DG 16:1_22:5

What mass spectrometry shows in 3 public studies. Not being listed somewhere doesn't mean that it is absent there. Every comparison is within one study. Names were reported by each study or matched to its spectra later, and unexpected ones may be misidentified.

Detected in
- MIA PaCa-2 cells (Homo sapiens) — 1 study
- liver (Mus musculus) — 1 study
- liver tumor (Mus musculus) — 1 study

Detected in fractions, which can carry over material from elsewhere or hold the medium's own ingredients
- SH-SY5Y cells, endolysosomes (Homo sapiens) — 1 study

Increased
- high fat diet vs control diet, both PBS injected, in liver of adult male C57BL/6N mice: 4.9x (n=4)